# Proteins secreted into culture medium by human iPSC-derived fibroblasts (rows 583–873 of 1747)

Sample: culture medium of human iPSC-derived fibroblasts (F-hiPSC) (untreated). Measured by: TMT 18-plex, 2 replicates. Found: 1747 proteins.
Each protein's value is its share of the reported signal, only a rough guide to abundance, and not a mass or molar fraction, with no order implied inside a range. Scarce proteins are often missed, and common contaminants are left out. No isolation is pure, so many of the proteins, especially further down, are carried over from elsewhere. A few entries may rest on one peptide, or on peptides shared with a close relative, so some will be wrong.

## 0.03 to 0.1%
Gene	Accession	Protein name
AGL	P35573	Glycogen debranching enzyme
AIMP1	Q12904	Aminoacyl tRNA synthase complex-interacting multifunctional protein 1
ARL3	P36405	ADP-ribosylation factor-like protein 3
BLMH	Q13867	Bleomycin hydrolase
CCT3	P49368	T-complex protein 1 subunit gamma
DCTN2	Q13561	Dynactin subunit 2
GNPTG	Q9UJJ9	N-acetylglucosamine-1-phosphotransferase subunit gamma
GSTM2	P28161	Glutathione S-transferase Mu 2
HK1	P19367	Hexokinase-1
HSPH1	Q92598	Heat shock protein 105 kDa
LMAN1	P49257	Protein ERGIC-53
MAN2B1	O00754	Lysosomal alpha-mannosidase
NT5E	P21589	5'-nucleotidase
sp[18]	sp[18]	
TATDN1	Q6P1N9	Deoxyribonuclease TATDN1
TPM3	P06753	Tropomyosin alpha-3 chain
UBE2K	P61086	Ubiquitin-conjugating enzyme E2 K
VEGFC	P49767	Vascular endothelial growth factor C
XRCC5	P13010	X-ray repair cross-complementing protein 5

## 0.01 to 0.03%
Gene	Accession	Description
AAMDC	Q9H7C9	Mth938 domain-containing protein
AARS1	P49588	Alanine--tRNA ligase, cytoplasmic
ACAT2	Q9BWD1	Acetyl-CoA acetyltransferase, cytosolic
ACLY	P53396	ATP-citrate synthase
ADA	P00813	Adenosine deaminase
ADH5	P11766	Alcohol dehydrogenase class-3
ADRM1	Q16186	Proteasomal ubiquitin receptor ADRM1
AIFM1	O95831	Apoptosis-inducing factor 1, mitochondrial
ANTXR1	Q9H6X2	Anthrax toxin receptor 1
ANXA4	P09525	Annexin A4
AP2A2	O94973	AP-2 complex subunit alpha-2
APLP2	Q06481	Amyloid beta precursor like protein 2
ARMT1	Q9H993	Damage-control phosphatase ARMT1
ARPC1B	O15143	Actin-related protein 2/3 complex subunit 1B
ARPC3	O15145	Actin-related protein 2/3 complex subunit 3
ARPC4	P59998	Actin-related protein 2/3 complex subunit 4
ASL	P04424	Argininosuccinate lyase
ASS1	P00966	Argininosuccinate synthase
ATOX1	O00244	Copper transport protein ATOX1
ATP1A1	P05023	Sodium/potassium-transporting ATPase subunit alpha-1
ATP5F1A	P25705	ATP synthase F(1) complex subunit alpha, mitochondrial
AXL	P30530	Tyrosine-protein kinase receptor UFO
AZGP1	P25311	Zinc-alpha-2-glycoprotein
B4GAT1	O43505	Beta-1,4-glucuronyltransferase 1
BAG3	O95817	BAG family molecular chaperone regulator 3
BCLAF1	Q9NYF8	Bcl-2-associated transcription factor 1
BIN1	O00499	Myc box-dependent-interacting protein 1
BLVRB	P30043	Flavin reductase (NADPH)
BPNT1	O95861	3'(2'),5'-bisphosphate nucleotidase 1
C1QBP	Q07021	Complement component 1 Q subcomponent-binding protein, mitochondrial
CAPRIN1	Q14444	Caprin-1
CCBE1	Q6UXH8	Collagen and calcium-binding EGF domain-containing protein 1
CCDC124	Q96CT7	Coiled-coil domain-containing protein 124
CCL2	P13500	C-C motif chemokine 2
CCT2	P78371	T-complex protein 1 subunit beta
CCT4	P50991	T-complex protein 1 subunit delta
CD2AP	Q9Y5K6	CD2-associated protein
CD59	P13987	CD59 glycoprotein
CD63	P08962	CD63 antigen
CFB	P00751	Complement factor B
CKAP4	Q07065	Cytoskeleton-associated protein 4
CKAP5	Q14008	Cytoskeleton-associated protein 5
CLEC11A	Q9Y240	C-type lectin domain family 11 member A
CLN5	O75503	Bis(monoacylglycero)phosphate synthase CLN5
CLTA	P09496	Clathrin light chain A
CLTB	P09497	Clathrin light chain B
CMBL	Q96DG6	Carboxymethylenebutenolidase homolog
CNN2	Q99439	Calponin-2
CNPY2	Q9Y2B0	Protein canopy homolog 2
COL16A1	Q07092	Collagen alpha-1(XVI) chain
COPB2	P35606	Coatomer subunit beta'
COPE	O14579	Coatomer subunit epsilon
COPG1	Q9Y678	Coatomer subunit gamma-1
COX5B	P10606	Cytochrome c oxidase subunit 5B, mitochondrial
CRKL	P46109	Crk-like protein
CRLF1	O75462	Cytokine receptor-like factor 1
CSRP1	P21291	Cysteine and glycine-rich protein 1
CTHRC1	Q96CG8	Collagen triple helix repeat-containing protein 1
CTSA	P10619	Lysosomal protective protein
CXCL1	P09341	Growth-regulated alpha protein
CXCL6	P80162	C-X-C motif chemokine 6
CYRIB	Q9NUQ9	CYFIP-related Rac1 interactor B
DAP	P51397	Death-associated protein 1
DCBLD2	Q96PD2	Discoidin, CUB and LCCL domain-containing protein 2
DCTN1	Q14203	Dynactin subunit 1
DDT	P30046	D-dopachrome decarboxylase
DFFA	O00273	DNA fragmentation factor subunit alpha
DLST	P36957	Dihydrolipoyllysine-residue succinyltransferase component of 2-oxoglutarate dehydrogenase complex, mitochondrial
DNAJB11	Q9UBS4	DnaJ homolog subfamily B member 11
DNAJB4	Q9UDY4	DnaJ homolog subfamily B member 4
DNASE2	O00115	Deoxyribonuclease-2-alpha
DPP7	Q9UHL4	Dipeptidyl peptidase 2
DPYSL3	Q14195	Dihydropyrimidinase-related protein 3
DYNLL1	P63167	Dynein light chain 1, cytoplasmic
ECHS1	P30084	Enoyl-CoA hydratase, mitochondrial
EDF1	O60869	Endothelial differentiation-related factor 1
EDIL3	O43854	EGF-like repeat and discoidin I-like domain-containing protein 3
EEA1	Q15075	Early endosome antigen 1
EFHD2	Q96C19	EF-hand domain-containing protein D2
EHD2	Q9NZN4	EH domain-containing protein 2
EIF4A1	P60842	Eukaryotic initiation factor 4A-I
EIF4A2	Q14240	Eukaryotic initiation factor 4A-II
EIF4H	Q15056	Eukaryotic translation initiation factor 4H
EMILIN1	Q9Y6C2	EMILIN-1
EMILIN2	Q9BXX0	EMILIN-2
ENO2	P09104	Gamma-enolase
ENOPH1	Q9UHY7	Enolase-phosphatase E1
EPB41L2	O43491	Band 4.1-like protein 2
ERAP1	Q9NZ08	Endoplasmic reticulum aminopeptidase 1
ERH	P84090	Enhancer of rudimentary homolog
ERO1A	Q96HE7	ERO1-like protein alpha
ERP44	Q9BS26	Endoplasmic reticulum resident protein 44
ESD	P10768	S-formylglutathione hydrolase
EXT1	Q16394	Exostosin-1
FAH	P16930	Fumarylacetoacetase
FAM114A2	Q9NRY5	Protein FAM114A2
FBLN7	Q53RD9	Fibulin-7
FKBP7	Q9Y680	Peptidyl-prolyl cis-trans isomerase FKBP7
FKBP9	O95302	Peptidyl-prolyl cis-trans isomerase FKBP9
FRAS1	Q86XX4	Extracellular matrix organizing protein FRAS1
FUBP1	Q96AE4	Far upstream element-binding protein 1
FUS	P35637	RNA-binding protein FUS
G6PD	P11413	Glucose-6-phosphate 1-dehydrogenase
GALNT10	Q86SR1	Polypeptide N-acetylgalactosaminyltransferase 10
GBP1	P32455	Guanylate-binding protein 1
GDF15	Q99988	Growth/differentiation factor 15
GNPNAT1	Q96EK6	Glucosamine 6-phosphate N-acetyltransferase
GPC4	O75487	Glypican-4
GPS1	Q13098	COP9 signalosome complex subunit 1
GREM1	O60565	Gremlin-1
GRPEL1	Q9HAV7	GrpE protein homolog 1, mitochondrial
GSTT1	P30711	Glutathione S-transferase theta-1
H1-3	P16402	Histone H1.3
H2AX	P16104	Histone H2AX
H4C1	P62805	Histone H4
HAPLN1	P10915	Hyaluronan and proteoglycan link protein 1
HDLBP	Q00341	Vigilin
HEBP1	Q9NRV9	Heme-binding protein 1
HIBCH	Q6NVY1	3-hydroxyisobutyryl-CoA hydrolase, mitochondrial
HMGA2	P52926	High mobility group protein HMGI-C
HNRNPAB	Q99729	Heterogeneous nuclear ribonucleoprotein A/B
HNRNPL	P14866	Heterogeneous nuclear ribonucleoprotein L
HNRNPR	O43390	Heterogeneous nuclear ribonucleoprotein R
HPRT1	P00492	Hypoxanthine-guanine phosphoribosyltransferase
HSPA13	P48723	Heat shock 70 kDa protein 13
HTRA3	P83110	Serine protease HTRA3
IARS1	P41252	Isoleucine--tRNA ligase, cytoplasmic
IDH2	P48735	Isocitrate dehydrogenase [NADP], mitochondrial
IFT25	Q9Y547	Intraflagellar transport protein 25 homolog
IGFBP3	P17936	Insulin-like growth factor-binding protein 3
IGFBP6	P24592	Insulin-like growth factor-binding protein 6
ITGBL1	O95965	Integrin beta-like protein 1
KHSRP	Q92945	Far upstream element-binding protein 2
KIAA0319L	Q8IZA0	Dyslexia-associated protein KIAA0319-like protein
KIAA1755	Q5JYT7	Uncharacterized protein KIAA1755
KTN1	Q86UP2	Kinectin
LAMP2	P13473	Lysosome-associated membrane glycoprotein 2
LANCL1	O43813	Glutathione S-transferase LANCL1
LAP3	P28838	Cytosol aminopeptidase
LARP1	Q6PKG0	La-related protein 1
LETM1	O95202	Mitochondrial proton/calcium exchanger protein
LPP	Q93052	Lipoma-preferred partner
LRRC17	Q8N6Y2	Leucine-rich repeat-containing protein 17
MAGED2	Q9UNF1	Melanoma-associated antigen D2
MAGOHB	Q96A72	Protein mago nashi homolog 2
MAMDC2	Q7Z304	MAM domain-containing protein 2
MAN2A1	Q16706	Alpha-mannosidase 2
MANF	P55145	Mesencephalic astrocyte-derived neurotrophic factor
MAP1LC3B2	A6NCE7	Microtubule-associated protein 1 light chain 3 beta 2
MARCKSL1	P49006	MARCKS-related protein
MAT2A	P31153	S-adenosylmethionine synthase isoform type-2
ME1	P48163	NADP-dependent malic enzyme
MEGF8	Q7Z7M0	Multiple epidermal growth factor-like domains protein 8
MEMO1	Q9Y316	Protein MEMO1
MGAT1	P26572	Alpha-1,3-mannosyl-glycoprotein 2-beta-N-acetylglucosaminyltransferase
MIEN1	Q9BRT3	Migration and invasion enhancer 1
MME	P08473	Neprilysin
MOXD1	Q6UVY6	DBH-like monooxygenase protein 1
MT1E	P04732	Metallothionein-1E
MTAP	Q13126	S-methyl-5'-thioadenosine phosphorylase
MYH10	P35580	Myosin-10
NAGA	P17050	Alpha-N-acetylgalactosaminidase
NBL1	P41271	Neuroblastoma suppressor of tumorigenicity 1
NDST1	P52848	Bifunctional heparan sulfate N-deacetylase/N-sulfotransferase 1
NECTIN2	Q92692	Nectin-2
NEXN	Q0ZGT2	Nexilin
NIPSNAP3A	Q9UFN0	Protein NipSnap homolog 3A
NONO	Q15233	Non-POU domain-containing octamer-binding protein
NUDT3	O95989	Diphosphoinositol polyphosphate phosphohydrolase 1
OAF	Q86UD1	Out at first protein homolog
OLFML2B	Q68BL8	Olfactomedin-like protein 2B
OR1M1	Q8NGA1	Olfactory receptor 1M1
P3H1	Q32P28	Prolyl 3-hydroxylase 1
P4HA1	P13674	Prolyl 4-hydroxylase subunit alpha-1
P4HA2	O15460	Prolyl 4-hydroxylase subunit alpha-2
PABPC1	P11940	Polyadenylate-binding protein 1
PACSIN2	Q9UNF0	Protein kinase C and casein kinase substrate in neurons protein 2
PARP1	P09874	Poly [ADP-ribose] polymerase 1
PDGFRB	P09619	Platelet-derived growth factor receptor beta
PDLIM1	O00151	PDZ and LIM domain protein 1
PDLIM4	P50479	PDZ and LIM domain protein 4
PFAS	O15067	Phosphoribosylformylglycinamidine synthase
PFDN2	Q9UHV9	Prefoldin subunit 2
PFDN4	Q9NQP4	Prefoldin subunit 4
PITPNA	Q00169	Phosphatidylinositol transfer protein alpha isoform
PLCB4	Q15147	1-phosphatidylinositol 4,5-bisphosphate phosphodiesterase beta-4
PPA1	Q15181	Inorganic pyrophosphatase
PPIF	P30405	Peptidyl-prolyl cis-trans isomerase F, mitochondrial
PPP1CB	P62140	Serine/threonine-protein phosphatase PP1-beta catalytic subunit
PPP1R12A	O14974	Protein phosphatase 1 regulatory subunit 12A
PPP2R1A	P30153	Serine/threonine-protein phosphatase 2A 65 kDa regulatory subunit A alpha isoform
PRCP	P42785	Lysosomal Pro-X carboxypeptidase
PREP	P48147	Prolyl endopeptidase
PRRC1	Q96M27	Protein PRRC1
PSMB4	P28070	Proteasome subunit beta type-4
PSMB6	P28072	Proteasome subunit beta type-6
PSMD2	Q13200	26S proteasome non-ATPase regulatory subunit 2
PSME1	Q06323	Proteasome activator complex subunit 1
PTX3	P26022	Pentraxin-related protein PTX3
PUDP	Q08623	Pseudouridine-5'-phosphatase
PUF60	Q9UHX1	Poly(U)-binding-splicing factor PUF60
PYGL	P06737	Glycogen phosphorylase, liver form
QPRT	Q15274	Nicotinate-nucleotide pyrophosphorylase [carboxylating]
RAB11B	Q15907	Ras-related protein Rab-11B
RAB2A	P61019	Ras-related protein Rab-2A
RAI14	Q9P0K7	Ankycorbin
RCC2	Q9P258	Protein RCC2
RCN3	Q96D15	Reticulocalbin-3
RECK	O95980	Reversion-inducing cysteine-rich protein with Kazal motifs
RNASET2	O00584	Ribonuclease T2
RO60	P10155	RNA-binding protein RO60
RPL13	P26373	Large ribosomal subunit protein eL13
RPL19	P84098	Large ribosomal subunit protein eL19
RPL21	P46778	Large ribosomal subunit protein eL21
RPS10	P46783	Small ribosomal subunit protein eS10
RPS11	P62280	Small ribosomal subunit protein uS17
RPS15A	P62244	Small ribosomal subunit protein uS8
RPS18	P62269	Small ribosomal subunit protein uS13
RPS23	P62266	Small ribosomal subunit protein uS12
RPS4X	P62701	Small ribosomal subunit protein eS4, X isoform
RPSA	P08865	Small ribosomal subunit protein uS2
SARS1	P49591	Serine--tRNA ligase, cytoplasmic
SDCBP	O00560	Syntenin-1
SEC13	P55735	Protein SEC13 homolog
SEC22B	O75396	Vesicle-trafficking protein SEC22b
SEC23A	Q15436	Protein transport protein Sec23A
SEC31A	O94979	Protein transport protein Sec31A
SELENBP1	Q13228	Methanethiol oxidase
SEMA3C	Q99985	Semaphorin-3C
SEPTIN2	Q15019	Septin-2
SEPTIN7	Q16181	Septin-7
SEPTIN9	Q9UHD8	Septin-9
SERPINB7	O75635	Serpin B7
SF3B3	Q15393	Splicing factor 3B subunit 3
SFPQ	P23246	Splicing factor, proline- and glutamine-rich
SH3KBP1	Q96B97	SH3 domain-containing kinase-binding protein 1
SHMT2	P34897	Serine hydroxymethyltransferase, mitochondrial
SLC16A1	P53985	Monocarboxylate transporter 1
SMAP	O00193	Small acidic protein
SNRPA	P09012	U1 small nuclear ribonucleoprotein A
SPARCL1	Q14515	SPARC-like protein 1
sp[10]	sp[10]	
sp[21]	sp[21]	
STC2	O76061	Stanniocalcin-2
STX7	O15400	Syntaxin-7
SUMF2	Q8NBJ7	Inactive C-alpha-formylglycine-generating enzyme 2
SUMO2	P61956	Small ubiquitin-related modifier 2
SYNCRIP	O60506	Heterogeneous nuclear ribonucleoprotein Q
TBL1XR1	Q9BZK7	F-box-like/WD repeat-containing protein TBL1XR1
TFG	Q92734	Protein TFG
TFPI	P10646	Tissue factor pathway inhibitor
TGFB1	P01137	Transforming growth factor beta-1 proprotein
THRAP3	Q9Y2W1	Thyroid hormone receptor-associated protein 3
TIE1	P35590	Tyrosine-protein kinase receptor Tie-1
TNFRSF12A	Q9NP84	Tumor necrosis factor receptor superfamily member 12A
TNKS1BP1	Q9C0C2	182 kDa tankyrase-1-binding protein
TRHDE	Q9UKU6	Thyrotropin-releasing hormone-degrading ectoenzyme
TRIM25	Q14258	E3 ubiquitin/ISG15 ligase TRIM25
TSN	Q15631	Translin
TUBA1B	P68363	Tubulin alpha-1B chain
TUBB	P07437	Tubulin beta chain
TUFM	P49411	Elongation factor Tu, mitochondrial
TWF1	Q12792	Twinfilin-1
TWSG1	Q9GZX9	Twisted gastrulation protein homolog 1
UBE2M	P61081	NEDD8-conjugating enzyme Ubc12
UBFD1	O14562	Ubiquitin domain-containing protein UBFD1
UBR4	Q5T4S7	E3 ubiquitin-protein ligase UBR4
UGGT1	Q9NYU2	UDP-glucose:glycoprotein glucosyltransferase 1
UROD	P06132	Uroporphyrinogen decarboxylase
VASP	P50552	Vasodilator-stimulated phosphoprotein
WBP2	Q969T9	WW domain-binding protein 2
XPNPEP1	Q9NQW7	Xaa-Pro aminopeptidase 1